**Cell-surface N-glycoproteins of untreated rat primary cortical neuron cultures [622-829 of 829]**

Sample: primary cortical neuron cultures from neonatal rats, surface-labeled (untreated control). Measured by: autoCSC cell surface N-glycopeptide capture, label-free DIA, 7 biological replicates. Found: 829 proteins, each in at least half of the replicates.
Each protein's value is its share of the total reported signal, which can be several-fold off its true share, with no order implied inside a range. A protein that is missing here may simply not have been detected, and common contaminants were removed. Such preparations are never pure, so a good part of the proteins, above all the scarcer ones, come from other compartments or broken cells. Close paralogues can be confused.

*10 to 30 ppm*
Ap2m1 [P84092]; Atp6v1e1 [Q6PCU2]; B4gat1 [D3ZHA1]; Ca12 [A2IBE2]; Canx [P35565]; Cdh15 [Q75NI5]; Clcn6 [D4A3H5]; Cltb [P08082]; Cntn5 [P97527]; Eno2 [P07323]; F1M065; Gabra5/Gabra6 [P19969]; Gdi1 [P50398].
Gnb1 [P54311]; Hnrnpa0 [F1M3H8]; Il17rc [D3ZIM0]; Lrrtm3 [D3ZAL8]; M0RB22; Ogdh [Q5XI78]; Pgap1 [Q765A7]; Ppp3ca [P63329]; Scn7a [F1LQQ7]; Sema4c [D4A9J3]; Sidt1 [Q6Q3F5]; Slc35a5 [D4A7S3]; Vcp [P46462].
Ywhaq [P68255].

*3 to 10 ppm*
Acat1 [P17764]; Acvr1 [P80201]; Adam19 [D3ZPM7]; Adamts18 [D3Z8G4]; Adamts2 [D3ZTE7]; Adgrb1 [C0HL12]; Aldh5a1 [P51650]; Ap2a2 [P18484]; Ap2b1 [P62944]; Arf3/Arf1/Arf2 [P61206]; Atp2b1 [P11505]; Atp5me [P29419]; B3gat3 [B2GV35]; Btd [Q5FVF9]; Ca11 [Q811X3]; Cacng2 [Q71RJ2]; Calr [P18418].
Capzb [Q5XI32]; Cd274 [D4AE25]; Cd34 [B1PLB1]; Cd36 [Q07969]; Cdc42 [A0A0G2JSM8]; Cdh18 [F1M702]; Cdh19 [Q5NUI3]; Cisd1 [B0K020]; Ckmt1 [P25809]; Clcn5 [P51796]; Cox5a [P11240]; Ctsb [P00787]; D3ZQY0; Dync1h1 [P38650]; Ednra [P26684]; Eef2 [P05197]; Emid1 [D4A468].
Enpp5 [P84039]; Epb41l3 [A0A0G2K1Q9]; Fat4 [D3ZEH1]; Fkbp10 [A0A096MJW1]; Fscn1 [P85845]; Gad2 [Q05683]; Glrb [P20781]; Gls [P13264]; Glud1 [P10860]; Gng3 [G3V8K2]; Gns [Q32KJ5]; Got1 [P13221]; Grm1 [P23385]; Hnrnpa3 [Q6URK4]; Hnrnpu [Q6IMY8]; Hs6st1 [D4A6E6]; Idh3B [Q68FX0].
Itgam [G3V8L7]; Lman2l [F7F3Z1]; Lpl [Q06000]; Lrba [A0A0G2JYI0]; Lrrtm4 [B4F7C5]; Map1a [P34926]; Marcksl1 [Q9EPH2]; Matr3 [P43244]; Mgst3 [D4ADS4]; Naga [Q66H12]; Napb [P85969]; Ndufa10 [Q561S0]; Ndufa7 [A9UMV9]; Ndufb10 [D4A0T0]; Ndufs4 [Q5XIF3]; Ndufv1 [Q5XIH3]; P2rx5 [P51578].
Pacc1 [Q66H28]; Pacsin1 [Q9Z0W5]; Palm [Q920Q0]; Pcbp2 [Q4V8F6]; Pdha1 [P26284]; Pgrmc1 [P70580]; Plod2 [Q811A3]; Plxna2 [D3ZWP6]; Plxnd1 [D4AA77]; Ppib [P24368]; Ppp2r1a [Q5XI34]; Prrt2 [D3ZFB6]; Q4V7A5 (Uncharacterized protein C11orf24 homolog); Q5BK80; Rab11b/Rab11a [O35509]; Rap1a/Rap1b [P62836]; Reep5 [B2RZ37].
Rplp2 [P02401]; Rps18 [P62271]; Rtn1 [Q64548]; Rtn4rl1 [Q80WD0]; Scp2 [P11915]; Sema4g [D4A6G2]; Septin11 [B3GNI6]; Septin7 [Q9WVC0]; Sidt2 [D3ZEH5]; Slc1a1 [P51907]; Slc25a22 [A0A0G2K5L2]; Slc32a1 [O35458]; Slc38a2 [Q9JHE5]; Slc39a10 [D4A517]; Slc6a6 [P31643]; Smoc1 [Q6IE50]; Snap91 [A0A0G2K0B6].
Sod2 [P07895]; Sucla2 [F1LM47]; Suclg1 [P13086]; Suco [Q710E6]; Tmed9 [Q5I0E7]; Tmem248 [Q6AY76]; Tmem94 [F1LUG5]; Tnc [A0A0G2K1L0]; Tpbg [Q5PQV5]; Tpcn1 [Q9WTN5]; Tpm3 [Q63610]; Tspan2 [Q9JJW1]; Tufm [P85834]; Txn [P11232]; Uqcrq [Q7TQ16]; Vapa [Q9Z270]; Vapb [Q9Z269].
Vim [P31000]; Vsnl1 [P62762]; Wbp1l [P0C1G7].

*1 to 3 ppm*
Abca8a [D3ZCF8]; Atp6v1g2 [Q8R2H0]; Camkv [Q63092]; Cd320 [Q5HZW5]; Cdh10 [F1LR98]; Cst3 [P14841]; Cyc1 [D3ZFQ8]; Dld [Q6P6R2]; Dstn [Q7M0E3]; Eef1b2 [A6IPG1]; FETUB_BOVINFetuin-BOS=BostaurusGN=FETUBP; Fmod [P50609]; Gda [Q9WTT6]; Glt8d1 [Q6AYF6]; Gpc4 [Q642B0]; Grin3a [Q9R1M7]; Hadha [Q64428]; Hist3h2ba [D3ZNZ9].
Hnrnpl [F1LQ48]; Immt [Q3KR86]; Itga2 [A0A0G2K470]; Mapre3 [Q5XIT1]; Napa [P54921]; Ncdn [O35095]; Ndufs5 [B5DEL8]; Ndufs6 [D3ZCZ9]; Nradd [Q8K5A9]; Phb2 [Q5XIH7]; Plaur [P49616]; Ppp2cb/Ppp2ca [P62716]; Rab1A [Q6NYB7]; Rab1b [G3V6H0]; Rab7a [P09527]; Rpl13 [P41123]; Rpl34 [D4A4W9]; Rpl7 [B0K031].
Rps19 [P17074]; Rps6 [P62755]; Sema4a [F7F3I7]; Sema5a [D3ZTD8]; Slc16a1 [P53987]; St3gal4 [P61131]; Stx1a [P32851]; Syngr3 [D4ABK1]; Tgfbr2 [P38438]; Tmed4 [G3V6N2]; Tmem114 [D3Z9M6]; Tnfrsf9 [Q4V895]; Tomm70 [Q75Q39].

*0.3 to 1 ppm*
Bcat1 [P54690]; Cacng3 [Q8VHX0]; Folr2 [D4A4S5]; Npy2r [Q9ERC0]; P3h1 [Q9R1J8]; Rpl8 [P62919]; Tmx4 [G3V912]; Trap1 [Q5XHZ0].

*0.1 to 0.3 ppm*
Gpi [Q6P6V0]; Septin5 [Q9JJM9].